## LOC100276695 (Osmotin-like protein OSM34), Zea mays [A0A1D6N932]

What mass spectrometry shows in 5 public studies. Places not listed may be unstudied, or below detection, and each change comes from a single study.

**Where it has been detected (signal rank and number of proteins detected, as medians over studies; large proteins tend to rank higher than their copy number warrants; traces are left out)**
  leaf | no. 75 of 1700 (1 study)
  callus | no. 330 of 1400 (1 study)
  leaf (Zea mays with Bipolaris maydis) | no. 250 of 680 (1 study)

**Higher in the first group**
  callus induced in culture from immature zygotic embryos of maize Tuxpeño VS-535 vs immature zygotic embryos of maize Tuxpeño VS-535 | callus induced from immature embryo (one month) vs immature embryo | quantified only in Callus from immature (n=3)
  callus induced in culture from mature zygotic embryos of maize Tuxpeño VS-535 vs mature zygotic embryos of maize Tuxpeño VS-535 | callus induced from mature embryo (one month) vs mature embryo | quantified only in Callus from mature (n=3)
  RuBisCO-depleted leaf extracts of maize inbred B73 | drought (10 days) vs well-watered, in inbred B73 | 5.7× (n=3)
  leaves of popcorn maize seedlings of the osmotic-sensitive inbred line 1877-3 | PEG osmotic stress vs control in sensitive line | 5.6× (n=3)

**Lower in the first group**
  leaves of drought-sensitive popcorn inbred line L61 (Zea mays var. everta) | water stress vs well-watered | 1.9× (n=3)